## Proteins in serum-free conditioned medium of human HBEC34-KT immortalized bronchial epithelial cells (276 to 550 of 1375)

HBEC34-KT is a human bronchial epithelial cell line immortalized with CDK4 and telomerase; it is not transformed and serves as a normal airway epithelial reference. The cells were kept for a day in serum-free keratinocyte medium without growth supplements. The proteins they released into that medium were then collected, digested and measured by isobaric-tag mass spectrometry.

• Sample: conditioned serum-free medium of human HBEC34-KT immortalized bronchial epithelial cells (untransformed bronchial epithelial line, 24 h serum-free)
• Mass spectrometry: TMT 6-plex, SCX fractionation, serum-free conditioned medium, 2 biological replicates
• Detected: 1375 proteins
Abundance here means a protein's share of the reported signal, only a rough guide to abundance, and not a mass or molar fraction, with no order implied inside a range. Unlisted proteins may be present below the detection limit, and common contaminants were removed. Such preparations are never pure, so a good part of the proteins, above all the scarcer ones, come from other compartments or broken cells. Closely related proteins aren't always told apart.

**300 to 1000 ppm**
• AARS
• ACTR1A	annotated in: cytoplasm and cytoskeleton
• ACTR2	annotated in: cytoplasm and cytoskeleton
• ACTR3	annotated in: cytoplasm and cytoskeleton
• ADSS
• AK2	annotated in: mitochondrion
• AKR1A1	annotated in: cytoplasm and cytosol
• ALDH1A3	annotated in: cytoplasm
• ALDH9A1	annotated in: cytoplasm and cytosol
• ANP32A	annotated in: nucleus and cytoplasm
• ANP32B	annotated in: nucleus and cytoplasm
• APEH	annotated in: cytoplasm
• APLP1	annotated in: cell membrane and cytoplasm
• APOA1BP
• APOE	annotated in: secreted and extracellular space
• ARCN1	annotated in: cytoplasm and Golgi
• ARPC3	annotated in: cytoplasm and cytoskeleton
• ATP5B
• ATP6AP2	annotated in: endoplasmic reticulum and lysosome
• ATP6V1B2	annotated in: apical cell membrane and melanosome
• B3GNT1
• BAT1
• BMP1	annotated in: Golgi and secreted
• C19orf10
• CACYBP	annotated in: nucleus and cytoplasm
• CALD1	annotated in: cytoplasm and cytoskeleton
• CALM1/CALM3/CALM2	annotated in: cytoplasm and cytoskeleton
• CANT1	annotated in: endoplasmic reticulum and Golgi
• CAPN2	annotated in: cytoplasm and cell membrane
• CAPRIN1	annotated in: cytoplasm and cytoplasmic ribonucleoprotein granule
• CAPZA1	annotated in: cytoplasm and cytoskeleton
• CAPZB	annotated in: cytoplasm and cytoskeleton
• CCDC124	annotated in: cytoplasm and cytoskeleton
• CCT2	annotated in: cytoplasm
• CCT3	annotated in: cytoplasm
• CCT4	annotated in: cytoplasm and melanosome
• CCT6A	annotated in: cytoplasm
• CCT7	annotated in: cytoplasm
• CD2AP	annotated in: cytoplasm and cytoskeleton
• CD59	annotated in: cell membrane and secreted
• CDC37	annotated in: cytoplasm
• CFH	annotated in: secreted
• CHGB	annotated in: secreted
• CKMT1A	annotated in: mitochondrion
• CLIC1	annotated in: nucleus and cytoplasm
• CLIC4	annotated in: cytoplasm and cytoskeleton
• CNTN1	annotated in: cell membrane
• COL1A2	annotated in: secreted and extracellular space
• COL22A1	annotated in: secreted and extracellular space
• COL5A2	annotated in: secreted and extracellular space
• COL7A1	annotated in: secreted and extracellular space
• COPE	annotated in: cytoplasm and Golgi
• CORO1A	annotated in: cytoplasm and cytoskeleton
• CORO1B	annotated in: cytoplasm and cytoskeleton
• COTL1	annotated in: cytoplasm and cytoskeleton
• CPA4	annotated in: secreted
• CPD	annotated in: cell membrane
• CRMP1	annotated in: cytoplasm and cytoskeleton
• CSRP1	annotated in: nucleus
• CSTB	annotated in: cytoplasm and nucleus
• CSTF2	annotated in: nucleus
• CTSC	annotated in: lysosome
• CTSL2
• DBN1	annotated in: cytoplasm and cell projection
• DCTN2	annotated in: cytoplasm and cytoskeleton
• DDX17	annotated in: nucleus and nucleolus
• DNAJB11	annotated in: endoplasmic reticulum
• DPP3	annotated in: cytoplasm and cytosol
• DSC2	annotated in: cell membrane and cell junction
• DSP	annotated in: cell junction and desmosome
• DYNC1I2	annotated in: cytoplasm and cytoskeleton
• EIF1AX	annotated in: cytoplasm
• EIF3B	annotated in: cytoplasm and stress granule
• EIF3J	annotated in: cytoplasm
• EIF4A3	annotated in: nucleus and cytoplasm
• EIF4H	annotated in: cytoplasm and perinuclear region
• ENO2	annotated in: cytoplasm and cell membrane
• ERP29	annotated in: endoplasmic reticulum and melanosome
• F11R	annotated in: cell junction and tight junction
• FABP5	annotated in: cytoplasm and nucleus
• FAM3C	annotated in: secreted and cytoplasmic vesicle
• FBN2	annotated in: secreted and extracellular space
• FDPS	annotated in: cytoplasm
• FKBP1A	annotated in: cytoplasm and cytosol
• FKBP3	annotated in: nucleus
• FSTL3	annotated in: secreted and nucleus
• FTH1	annotated in: cytoplasm and lysosome
• FUBP1	annotated in: nucleus
• GALNT5	annotated in: Golgi
• GARS
• GAS6	annotated in: secreted
• GGH	annotated in: secreted and extracellular space
• GLO1
• GLOD4	annotated in: mitochondrion
• GLRX3	annotated in: cytoplasm and cytosol
• GLUL	annotated in: cytoplasm and cytosol
• GMFB
• GOLM1	annotated in: Golgi
• GOT1	annotated in: cytoplasm
• GOT2	annotated in: mitochondrion and cell membrane
• HARS
• HEXA	annotated in: lysosome
• HEXB	annotated in: lysosome and cytoplasmic vesicle
• HIST2H2BE
• HLA-A	annotated in: cell membrane and endoplasmic reticulum
• HLA-C	annotated in: cell membrane and endoplasmic reticulum
• HMGB1	annotated in: nucleus and chromosome
• HMGB2	annotated in: nucleus and chromosome
• HMGB3	annotated in: nucleus and chromosome
• HMGCS1	annotated in: cytoplasm
• HMGN2	annotated in: nucleus and cytoplasm
• HNRNPAB	annotated in: nucleus and cytoplasm
• HNRNPD	annotated in: nucleus and cytoplasm
• HNRNPF	annotated in: nucleus and nucleoplasm
• HNRNPK	annotated in: cytoplasm and nucleus
• HNRNPR	annotated in: nucleus and microsome
• HNRNPU	annotated in: nucleus and chromosome
• HSPA13	annotated in: microsome and endoplasmic reticulum
• HSPA9	annotated in: mitochondrion and nucleus
• HSPB1	annotated in: cytoplasm and nucleus
• IGF2R	annotated in: Golgi and endosome membrane
• IGFBP5	annotated in: secreted and cytoplasm
• IPI:IPI00014177.3 – Septin-2
• IPI:IPI00019376.7 – cDNA FLJ53374, highly similar to Septin-11
• IPI:IPI00019591.2 – cDNA FLJ55673, highly similar to Complement factor B
• IPI:IPI00033025.8 – Septin-7
• IPI:IPI00640150.1 – 43 kDa protein
• IQGAP1	annotated in: cell membrane and nucleus
• KIAA0174
• KPNB1	annotated in: cytoplasm and nucleus
• KRT8	annotated in: cytoplasm and nucleus
• LAD1	annotated in: secreted and extracellular space
• LASP1	annotated in: cytoplasm and cell cortex
• LCP1	annotated in: cytoplasm and cytoskeleton
• LGALS7	annotated in: cytoplasm and nucleus
• LGMN	annotated in: lysosome
• LMAN2	annotated in: endoplasmic reticulum and Golgi
• LMNB2	annotated in: nucleus
• LOC100133511
• LRG1	annotated in: secreted
• LTA4H	annotated in: cytoplasm
• MAMDC2	annotated in: secreted and extracellular space
• MAPRE1	annotated in: cytoplasm and cytoskeleton
• MARCKS	annotated in: cell membrane and cytoplasm
• MDH1	annotated in: cytoplasm and cytosol
• ME1	annotated in: cytoplasm
• MTAP	annotated in: cytoplasm and nucleus
• MVP	annotated in: cytoplasm and nucleus
• NAP1L4	annotated in: nucleus and cytoplasm
• NASP	annotated in: cytoplasm and nucleus
• NDRG1	annotated in: cytoplasm and cytosol
• NELL1	annotated in: cytoplasm and nucleus
• NEU1	annotated in: lysosome and cell membrane
• NFASC	annotated in: cell membrane and cell junction
• NID1	annotated in: secreted and extracellular space
• NONO	annotated in: nucleus and nucleolus
• NPEPPS	annotated in: cytoplasm and cytosol
• NSFL1C	annotated in: nucleus and Golgi
• NUCB2	annotated in: Golgi and membrane
• NUDT5	annotated in: nucleus
• OAF
• OTUB1	annotated in: cytoplasm
• PACSIN2	annotated in: cytoplasm and cytoskeleton
• PAFAH1B1	annotated in: cytoplasm and cytoskeleton
• PARP1	annotated in: chromosome and nucleus
• PCBP2	annotated in: nucleus and cytoplasm
• PCDHB3	annotated in: cell membrane
• PCMT1	annotated in: cytoplasm and cytosol
• PCNA	annotated in: nucleus
• PDCD5
• PDLIM4	annotated in: cytoplasm and cytoskeleton
• PEBP1	annotated in: cytoplasm
• PGAM2
• PGD	annotated in: cytoplasm
• PHPT1	annotated in: cytoplasm
• PLOD3	annotated in: rough endoplasmic reticulum and endoplasmic reticulum
• PLTP	annotated in: secreted and nucleus
• PLXNB2	annotated in: cell membrane
• PPP2R1A	annotated in: cytoplasm and nucleus
• PPP3CA	annotated in: cytoplasm and cell membrane
• PPP5C	annotated in: nucleus and cytoplasm
• PRDX2	annotated in: cytoplasm
• PRDX6	annotated in: cytoplasm and lysosome
• PRKAR2A	annotated in: cytoplasm and cell membrane
• PROCR	annotated in: membrane
• PSMA1	annotated in: cytoplasm and nucleus
• PSMA4	annotated in: cytoplasm and nucleus
• PSMA5	annotated in: cytoplasm and nucleus
• PSMB6	annotated in: cytoplasm and nucleus
• PSMC1	annotated in: cytoplasm and nucleus
• PSMC2	annotated in: cytoplasm
• PSMC3	annotated in: cytoplasm and nucleus
• PSMD11	annotated in: nucleus and cytoplasm
• PSME1
• PSME2
• PTBP1	annotated in: nucleus
• PTGFRN	annotated in: endoplasmic reticulum and Golgi
• PUF60	annotated in: nucleus
• PVR	annotated in: cell membrane and secreted
• PVRL1
• RAB1A	annotated in: Golgi and endoplasmic reticulum
• RAD23A	annotated in: nucleus
• RAD23B	annotated in: nucleus and cytoplasm
• RBP1	annotated in: cytoplasm and lipid droplet
• RCC2	annotated in: nucleus and nucleolus
• RCN1	annotated in: endoplasmic reticulum
• RNASET2	annotated in: secreted and lysosome
• RNPEP	annotated in: secreted
• RPL10A	annotated in: cytoplasm
• RPL12	annotated in: cytoplasm
• RPL23A	annotated in: cytoplasm and nucleus
• RPL5	annotated in: cytoplasm and nucleus
• RPLP0	annotated in: nucleus and cytoplasm
• RPS12	annotated in: cytoplasm and nucleus
• RPS19	annotated in: cytoplasm and nucleus
• RPS2	annotated in: cytoplasm and nucleus
• RPS25	annotated in: cytoplasm
• RPS28	annotated in: cytoplasm and cytosol
• RPS3	annotated in: cytoplasm and nucleus
• RPS3A	annotated in: cytoplasm and nucleus
• RPS6	annotated in: cytoplasm and nucleus
• RPS8	annotated in: cytoplasm and membrane
• RPSA	annotated in: cell membrane and cytoplasm
• RUVBL1	annotated in: nucleus and nucleoplasm
• RUVBL2	annotated in: nucleus and nucleoplasm
• SBDS	annotated in: cytoplasm and nucleus
• SDCBP	annotated in: cell junction and focal adhesion
• SEMA7A	annotated in: cell membrane
• SERBP1	annotated in: cytoplasm and nucleus
• SERPINB1	annotated in: secreted and cytoplasm
• SERPINB6	annotated in: cytoplasm
• SERPINH1	annotated in: endoplasmic reticulum
• SET	annotated in: cytoplasm and cytosol
• SF3B2	annotated in: nucleus
• SFPQ	annotated in: nucleus and cytoplasm
• SFRS1
• SH3BGRL3	annotated in: cytoplasm and cytosol
• SLC3A2	annotated in: apical cell membrane and cell membrane
• SLPI	annotated in: secreted
• SMOC1	annotated in: secreted and extracellular space
• SMS
• SOD1	annotated in: cytoplasm and nucleus
• SOD3	annotated in: secreted and extracellular space
• SRGN	annotated in: cytoplasmic granule and cytolytic granule
• SRPX	annotated in: cell surface
• SSRP1	annotated in: nucleus and nucleolus
• ST13	annotated in: cytoplasm
• STMN1	annotated in: cytoplasm and cytoskeleton
• SUMO2	annotated in: nucleus and pml body
• SYNCRIP	annotated in: cytoplasm and microsome
• TARS
• TBCA	annotated in: cytoplasm and cytoskeleton
• TBCB	annotated in: cytoplasm and cytoskeleton
• TCP1	annotated in: cytoplasm and cytosol
• TFRC	annotated in: cell membrane and melanosome
• THOP1	annotated in: cytoplasm
• TMPO
• TMSL3
• TPD52L2
• TPP1	annotated in: lysosome and melanosome
• TPR	annotated in: nucleus and nuclear pore complex
• TRIM28	annotated in: nucleus
• TUBA1C	annotated in: cytoplasm and cytoskeleton
• TXNDC17	annotated in: cytoplasm
• UBA2	annotated in: cytoplasm and nucleus
• UBE2L3	annotated in: nucleus and cytoplasm
• UBE2V2
• USP14	annotated in: cytoplasm and cell membrane
• USP5	annotated in: cytoplasm and stress granule
• VASP	annotated in: cytoplasm and cytoskeleton
• VBP1	annotated in: cytoplasm and nucleus
• WARS
• YARS
• YKT6	annotated in: cytoplasm and cytosol
• YWHAB	annotated in: cytoplasm and melanosome